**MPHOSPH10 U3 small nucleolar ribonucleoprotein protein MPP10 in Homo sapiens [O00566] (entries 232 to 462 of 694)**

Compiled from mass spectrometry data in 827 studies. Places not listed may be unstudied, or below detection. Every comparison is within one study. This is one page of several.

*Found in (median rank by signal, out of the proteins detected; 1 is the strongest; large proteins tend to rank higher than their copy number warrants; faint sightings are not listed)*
  fibroblasts  rank 2300 of 7300 (3 studies, 1700 to 3100)
  BE(2)-C cells  rank 2000 of 5400 (2 studies, 1800 to 2300)
  SKM-1 cells  rank 2100 of 6000 (1 study)
  LPS141 cells  rank 2200 of 6600 (1 study)
  Calu-3 cells  rank 2400 of 7400 (2 studies, 1200 to 3500)
  Ewing sarcoma xenograft tumors (Homo sapiens with Mus musculus)  rank 2000 of 5600 (1 study)
  astrocytes (Homo sapiens with Human immunodeficiency virus 1 with Severe acute respiratory syndrome coronavirus 2)  rank 2000 of 5600 (1 study)
  breast cell lines  rank 1300 of 2300 (1 study)
  iPSC-derived neurons  rank 2400 of 7500 (4 studies, 1400 to 5000)
  Mono-Mac-6 cells  rank 2200 of 6000 (1 study)
  2-cell embryo  rank 2200 of 6100 (1 study)
  T cells  rank 1800 of 4000 (3 studies, 1300 to 3100)
  MM.1S cells  rank 2100 of 5600 (8 studies, middle half 1700 to 2500)
  OCI-AML2 cells  rank 2000 of 5200 (2 studies, 1900 to 2200)
  lentoid bodies  rank 2600 of 8700 (1 study)
  TT cells  rank 2600 of 8100 (1 study)
  OMM2.3 cells  rank 1600 of 3300 (1 study)
  RS4;11 cells  rank 2200 of 5800 (1 study)
  A431/CCKBR cells  rank 1700 of 3500 (1 study)
  T24 cells  rank 2200 of 6100 (2 studies, 430 to 4000)
  A549 cells (Homo sapiens with Influenza B virus)  rank 2100 of 5300 (1 study)
  kidney tubular epithelial cells  rank 2800 of 9200 (1 study)
  ML-2 cells  rank 2200 of 5800 (1 study)
  VCaP cells  rank 2300 of 6300 (2 studies, 2000 to 2600)
  Jurkat cells  rank 2200 of 5600 (17 studies, middle half 1400 to 2400)
  AML cells  rank 2300 of 6300 (2 studies, 2200 to 2400)
  Huh7 xenograft tumor (Homo sapiens with Mus musculus)  rank 1900 of 4400 (1 study)
  PNT1A cells  rank 2100 of 5300 (1 study)
  A673 cells  rank 2200 of 5900 (2 studies, 1400 to 3100)
  mesenchymal stem cells  rank 2400 of 6900 (2 studies, 2200 to 2600)
  MDA-MB-231-LM2 cells  rank 2200 of 5600 (1 study)
  iPS cells  rank 2500 of 7100 (2 studies, 1800 to 3100)
  endothelial colony forming cells  rank 2700 of 8300 (1 study)
  Ewing sarcoma cells  rank 2500 of 7300 (1 study)
  HFFF-TERT fibroblasts (Homo sapiens with human cytomegalovirus)  rank 2200 of 5800 (1 study)
  cerebral organoids  rank 2300 of 6100 (7 studies, 1800 to 4400)
  limbal epithelial stem cells  rank 1900 of 4100 (1 study)
  colon organoids  rank 2500 of 7500 (1 study)
  SeAx cells  rank 1700 of 3500 (1 study)
  OCI-AML3 cells  rank 1900 of 4300 (3 studies, 1200 to 2100)
  H1792 cells  rank 1600 of 2900 (1 study)
  JSQ-3 cells  rank 1700 of 3300 (1 study)
  VM-Cub-1 cells  rank 1500 of 2400 (1 study)
  iPSC-derived myoblasts  rank 2300 of 5700 (1 study)
  astrocytes (Homo sapiens with Severe acute respiratory syndrome coronavirus 2)  rank 2200 of 5600 (1 study)
  HPAC cells  rank 2000 of 4300 (2 studies, 1700 to 2300)
  germinal vesicle oocytes  rank 2300 of 6000 (1 study)
  primary hepatocytes  rank 2200 of 5400 (2 studies, 1800 to 2700)
  breast  rank 2300 of 5900 (1 study)
  induced neurons  rank 2500 of 6700 (4 studies, 810 to 6400)
  hTERT RPE-1 cells  rank 2600 of 7100 (3 studies, 1900 to 2800)
  neural progenitor cells  rank 2600 of 7300 (3 studies, 1800 to 3600)
  umbilical vein endothelial cells  rank 2300 of 5900 (3 studies, 1300 to 2800)
  PC-3 cells  rank 2600 of 7200 (6 studies, 1400 to 4300)
  SW1463 cells  rank 2800 of 8600 (1 study)
  cancer-associated fibroblasts  rank 2500 of 6700 (2 studies, 2100 to 2900)
  SK-N-SH cells  rank 1800 of 3300 (1 study)
  A-498 cells  rank 2200 of 5300 (2 studies, 2200 to 2300)
  brain endothelial cells  rank 2900 of 8500 (1 study)
  Panc 10.05 cells  rank 2300 of 5500 (1 study)
  bronchial epithelial cells (Homo sapiens with Severe acute respiratory syndrome-related coronavirus)  rank 2300 of 5400 (1 study)
  NCI-H2030 cells  rank 2300 of 5600 (2 studies, 2000 to 2700)
  HPAF-II cells  rank 2200 of 4900 (1 study)
  memory T cells  rank 2300 of 5500 (1 study)
  peripheral blood leukocytes  rank 2000 of 4100 (1 study)
  SET-2 cells  rank 2400 of 5900 (1 study)
  HLE-B3 cells  rank 2100 of 4600 (1 study)
  OMM2.5 cells  rank 1800 of 3400 (1 study)
  SK-N-SH cells (Homo sapiens with West Nile virus)  rank 1800 of 3200 (1 study)
  peripheral blood leukemia cells  rank 2400 of 5600 (3 studies, 2000 to 2400)
  colon cancer cells  rank 2500 of 6100 (1 study)
  ChiPS4 cells  rank 1900 of 3900 (1 study)
  naive T cells  rank 2300 of 5400 (1 study)
  HK-2 cells (Homo sapiens with Severe acute respiratory syndrome coronavirus 2)  rank 2100 of 4300 (1 study)
  OE33 cells  rank 2100 of 4600 (2 studies, 1500 to 2800)
  activated CD4+ T cells  rank 1900 of 3400 (1 study)
  THP-1 cells  rank 2500 of 6000 (11 studies, middle half 1500 to 2700)
  AsPC-1 cells  rank 2300 of 5300 (2 studies, 1900 to 2800)
  bone marrow plasma cells  rank 2300 of 4900 (2 studies, 1100 to 3400)
  SK-MEL-2 cells  rank 2600 of 6600 (1 study)
  UPMM3 cells  rank 1800 of 3200 (1 study)
  hESC-derived organoids  rank 2700 of 7200 (1 study)
  HEL cells  rank 2400 of 5500 (1 study)
  HFFF-TERT fibroblasts  rank 2700 of 6900 (2 studies, 2000 to 3400)
  NB1 cells  rank 3000 of 8300 (2 studies, 2500 to 3400)
  SK-N-BE(2)-C cells  rank 2200 of 4700 (1 study)
  HFFF2 cells  rank 2700 of 6700 (1 study)
  SK-N-SH cells (Homo sapiens with Japanese encephalitis virus)  rank 1900 of 3200 (1 study)
  keratinocytes  rank 2200 of 4600 (2 studies, 2200 to 2300)
  bronchial epithelial cells  rank 2400 of 5500 (1 study)
  HD-MB03 cells  rank 2200 of 4300 (2 studies, 2000 to 2300)
  SiHa cells (Homo sapiens with Human papillomavirus type 16)  rank 2100 of 3900 (1 study)
  iPSC-derived neuronal cells  rank 2900 of 7600 (1 study)
  kidney endothelial cells  rank 3100 of 8500 (1 study)
  HFFF-TERT fibroblasts (Homo sapiens with Vaccinia virus)  rank 2800 of 6900 (2 studies, 2100 to 3500)
  SQ20B cells  rank 1900 of 3200 (1 study)
  astrocytes  rank 2500 of 5600 (1 study)
  IMR-32 cells  rank 1900 of 3200 (1 study)
  endothelial cells  rank 2200 of 4300 (1 study)
  aortic endothelial cells  rank 3100 of 8600 (1 study)
  lung microvascular endothelial cells  rank 2300 of 4600 (1 study)
  prostate tumor orthograft (Homo sapiens with Mus musculus)  rank 1800 of 3000 (1 study)
  induced regulatory T cells  rank 2000 of 3500 (1 study)
  SUM159PT cells  rank 2500 of 5600 (6 studies, 640 to 3700)
  peripheral blood AML blasts  rank 2500 of 5500 (1 study)
  HSC-6 cells  rank 1900 of 3200 (1 study)
  dermal microvascular endothelial cells  rank 2800 of 6700 (2 studies, 2000 to 3600)
  CD34+ bone marrow cells  rank 2200 of 4100 (1 study)
  myotubes  rank 2400 of 4800 (1 study)
  monocyte-derived macrophages  rank 2500 of 5500 (2 studies, 2200 to 2800)
  glioma stem cells  rank 3100 of 8500 (2 studies, 3100 to 3200)
  bronchial epithelial cells (Homo sapiens with Severe acute respiratory syndrome coronavirus 2)  rank 2500 of 5400 (1 study)
  lymphoblastoid cells  rank 1800 of 2700 (1 study)
  SEM cells  rank 3100 of 8100 (1 study)
  HUVEC  rank 2800 of 6500 (5 studies, 2200 to 3300)
  HCCLM3 cells  rank 2600 of 5800 (1 study)
  N/TERT keratinocytes  rank 2400 of 4700 (1 study)
  GAMG cells  rank 2900 of 7000 (2 studies, 2400 to 3400)
  H1944 cells  rank 1800 of 2700 (1 study)
  RPE1 cells  rank 2500 of 5100 (2 studies, 2000 to 2900)
  hCMEC/D3 cells  rank 2600 of 5500 (2 studies, 1100 to 4000)
  valve interstitial cells  rank 3000 of 7600 (1 study)
  CD8+ T cells  rank 1800 of 2600 (1 study)
  fibroblasts (Homo sapiens with Murine respirovirus)  rank 3000 of 7300 (1 study)
  liver  rank 3000 of 7000 (3 studies, 2200 to 4900)
  lung endothelial cells  rank 3300 of 8500 (1 study)
  articular chondrocytes  rank 3000 of 7200 (1 study)
  iPSC-derived neural cells  rank 3200 of 8300 (1 study)
  A2780 cells  rank 3100 of 7600 (2 studies, 2100 to 4000)
  aortic smooth muscle cells  rank 2600 of 5300 (1 study)
  double-positive cells  rank 2700 of 5800 (1 study)
  HFFF-TERT fibroblasts (Homo sapiens with Human betaherpesvirus 5)  rank 3000 of 7000 (2 studies, 2900 to 3000)
  H441 cells  rank 3100 of 7600 (3 studies, 880 to 3700)
  neurons  rank 2700 of 5800 (1 study)
  MV4-11 cells  rank 2900 of 6300 (6 studies, 2000 to 4100)
  HFF-1 cells  rank 2600 of 5400 (3 studies, 2400 to 4300)
  RPTEC/TERT1 cells  rank 2300 of 4000 (1 study)
  mesangial cells  rank 3000 of 6800 (1 study)
  ovarian clear cell carcinoma cells  rank 2800 of 6100 (1 study)
  Panc-1 cells  rank 3000 of 6600 (5 studies, 1500 to 3400)
  HFF-1 cells (Homo sapiens with Human betaherpesvirus 5)  rank 2600 of 5100 (1 study)
  P12-ICHIKAWA cells  rank 2100 of 3300 (1 study)
  SK-OV-3 cells  rank 2400 of 4400 (2 studies, 1600 to 3200)
  LS1034 cells  rank 3300 of 7900 (1 study)
  A1847 cells  rank 2400 of 4400 (1 study)
  HSMM-C3 cells  rank 2400 of 4100 (1 study)
  THP-1 macrophages (Homo sapiens with Vaccinia virus)  rank 3200 of 7200 (1 study)
  liver sinusoidal endothelial cells  rank 3100 of 6800 (1 study)
  QH cells  rank 2200 of 3500 (1 study)
  MOLT-16 cells  rank 2200 of 3400 (1 study)
  DKFZ-BT40 cells  rank 2800 of 5600 (1 study)
  ACHN cells  rank 2200 of 3400 (1 study)
  peripheral blood mononuclear cells  rank 2900 of 6100 (4 studies, 2700 to 4200)
  retinal pigment epithelium  rank 3200 of 7100 (1 study)
  NCI-H838 cells  rank 2100 of 3100 (1 study)
  iPSC-derived astrocytes (Homo sapiens with JC polyomavirus)  rank 3300 of 7600 (1 study)
  HCT-15 cells  rank 2900 of 5900 (2 studies, 2500 to 3300)
  AGS cells  rank 2800 of 5300 (3 studies, 2700 to 4800)
  iPSC-derived endothelial cells  rank 3100 of 6700 (1 study)
  AML blasts  rank 2900 of 5800 (2 studies, 2600 to 3200)
  MRC-5 cells  rank 2600 of 4700 (2 studies, 1300 to 4000)
  U251 cells  rank 3100 of 6600 (2 studies, 2700 to 3500)
  H1299 cells  rank 3000 of 5900 (2 studies, 2600 to 3400)
  HSB-2 cells  rank 2200 of 3300 (1 study)
  T47D cells  rank 2900 of 5600 (3 studies, 2600 to 3600)
  Caki-2 cells  rank 2200 of 3300 (1 study)
  cardiac endothelial cells  rank 3600 of 8400 (1 study)
  LNCaP AI cells  rank 3200 of 6700 (1 study)
  osteoblasts  rank 3300 of 7100 (1 study)
  THP-1 macrophages  rank 2900 of 5500 (3 studies, 2200 to 3000)
  BT-474 cells  rank 2900 of 5600 (3 studies, 2800 to 3600)
  liver endothelial cells  rank 3600 of 8400 (1 study)
  iPSC-derived astrocytes  rank 3200 of 6800 (4 studies, 2100 to 4300)
  OKF6/TERT1 cells  rank 2500 of 4100 (1 study)
  cholangiocytes  rank 3400 of 7500 (1 study)
  MUTZ-3 cells  rank 2600 of 4200 (1 study)
  pelvis bone marrow  rank 2900 of 5500 (1 study)
  Caki-1 cells  rank 2300 of 3400 (1 study)
  iPSC-derived cardiomyocytes  rank 3200 of 6400 (4 studies, 1500 to 4300)
  CD8+ CAR-T cells  rank 3200 of 6400 (1 study)
  mammary xenograft tumor (Homo sapiens with Mus musculus)  rank 3600 of 8100 (1 study)
  QBI-293 cells  rank 3400 of 7000 (1 study)
  iPSC-derived cardiomyocyte differentiation culture  rank 2700 of 4400 (1 study)
  EA.hy926 cells  rank 3600 of 7900 (2 studies)
  NT2-D1 cells  rank 2900 of 4800 (1 study)
  metastatic pancreatic ductal adenocarcinoma tumor  rank 3400 of 7000 (1 study)
  MFM223 and MDA-MB-231 cells  rank 3500 of 6900 (1 study)
  SCaBER cells  rank 3100 of 5400 (1 study)
  BT-549 cells  rank 3500 of 7000 (3 studies, 2500 to 4100)
  intracellular in epithelial cells (Pseudomonas aeruginosa with Homo sapiens)  rank 2700 of 4200 (1 study)
  pancreatic tumor  rank 3800 of 8200 (2 studies, 3500 to 4100)
  PeTa cells  rank 2500 of 3700 (1 study)
  CCRF-CEM cells  rank 2500 of 3600 (1 study)
  LNCaP cells  rank 3400 of 6400 (4 studies, 2100 to 4100)
  MKL-1 cells (Homo sapiens with Merkel cell polyomavirus)  rank 2600 of 3900 (1 study)
  OECM-1 cells  rank 3500 of 6700 (1 study)
  Capan-2 cells  rank 3000 of 4900 (1 study)
  patient-derived tumoroids  rank 3500 of 6600 (1 study)
  blood outgrowth endothelial cells  rank 3900 of 8300 (1 study)
  skin fibroblasts  rank 2900 of 4500 (3 studies, 2100 to 3400)
  dermal fibroblasts  rank 3400 of 6200 (4 studies, 2300 to 4200)
  lymphoma cell lines  rank 4100 of 9100 (1 study)
  oral squamous cell carcinoma  rank 2900 of 4600 (1 study)
  bladder cancer cell lines  rank 3000 of 4900 (1 study)
  Burkitt lymphoma tumor  rank 3000 of 4900 (1 study)
  SaOS-2 cells  rank 3600 of 7000 (1 study)
  mobilized peripheral blood CD34+ cells  rank 4000 of 8300 (1 study)
  WaGa cells (Homo sapiens with Merkel cell polyomavirus)  rank 2800 of 4200 (1 study)
  vertebra bone marrow  rank 3200 of 5400 (1 study)
  coronary artery smooth muscle cells  rank 2800 of 4000 (1 study)
  DU145 cells  rank 3500 of 6200 (2 studies, 3400 to 3600)
  exocrine pancreas  rank 3600 of 6700 (1 study)
  CD4+CCR6+ T cells  rank 3100 of 5000 (1 study)
  NCI-H292 cells  rank 3400 of 6000 (1 study)
  enteroids  rank 3600 of 6300 (1 study)
  pancreatic stellate cells  rank 2900 of 4200 (1 study)
  cervical squamous cell carcinoma cells  rank 3600 of 6300 (1 study)
  ovarian tumor  rank 3700 of 6800 (2 studies, 3600 to 3800)
  dermal lymphatic endothelial cells  rank 3100 of 4600 (1 study)
  leukemic stem/progenitor cells  rank 4000 of 7800 (1 study)
  organotypic epidermis  rank 3700 of 6700 (1 study)
  pancreatic neuroendocrine neoplasm  rank 3800 of 7000 (1 study)
  medulloblastoma  rank 3900 of 7200 (1 study)
  neural stem cells  rank 4200 of 8400 (2 studies, 3400 to 5000)
  trophoblast stem cells  rank 3400 of 5200 (2 studies, 3000 to 3700)
  THP-1 cells (Homo sapiens with Semliki Forest virus)  rank 3300 of 4900 (1 study)
  skin tumor  rank 3800 of 6500 (1 study)
  lung  rank 4700 of 9800 (2 studies, 4000 to 5400)
  IMR-90 cells  rank 4100 of 7500 (1 study)
  KCNR cells  rank 4400 of 8700 (1 study)
  BEAS-2B cells  rank 3500 of 5200 (2 studies, 1600 to 5300)